== Lipid droplet proteins in a Chlamydomonas reinhardtii abhd1-1 insertional mutant versus wild type ==

ABHD1 is an α/β hydrolase-fold protein on the surface of Chlamydomonas lipid droplets that removes the acyl chain from lyso-DGTS, a lysolipid of the betaine lipid DGTS. The abhd1-1 line carries a selectable-marker insertion in the third exon of the gene in the CC4533 background. Lipid droplets were purified from mutant and parental cells after nitrogen starvation and their proteins compared by label-free proteomics.

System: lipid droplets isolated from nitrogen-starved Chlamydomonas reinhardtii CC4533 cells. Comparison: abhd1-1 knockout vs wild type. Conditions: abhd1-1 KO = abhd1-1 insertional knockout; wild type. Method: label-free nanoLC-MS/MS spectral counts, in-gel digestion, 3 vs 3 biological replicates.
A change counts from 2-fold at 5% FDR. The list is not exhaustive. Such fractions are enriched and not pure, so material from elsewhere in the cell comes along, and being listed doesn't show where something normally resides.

Of 624 proteins compared, none was higher and 1 lower in “abhd1-1 KO” than in “wild type”.

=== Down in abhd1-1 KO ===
{"Symbol": "CHLRE_12g540550v5", "Description": "AB hydrolase-1 domain-containing protein", "Fold": "81-fold"}

The AB hydrolase-1 domain protein that falls sharply is ABHD1 itself, as expected for a null insertion. The three replicates per strain came from only two independent droplet isolations, so they are not fully independent.